**Plasmodium falciparum PF3D7_0715300 Calcium/calmodulin-dependent protein kinase, putative [A0A143ZZT8]**

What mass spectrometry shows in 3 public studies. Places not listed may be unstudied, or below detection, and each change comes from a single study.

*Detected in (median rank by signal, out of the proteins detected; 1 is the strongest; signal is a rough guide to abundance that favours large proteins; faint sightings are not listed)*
* cultured cells: no. 1300 of 4100 (1 study)
* cultured cells (Plasmodium falciparum with Homo sapiens): no. 1100 of 2500 (1 study)
* asexual blood stage (Plasmodium falciparum with Homo sapiens): no. 3800 of 5900 (1 study)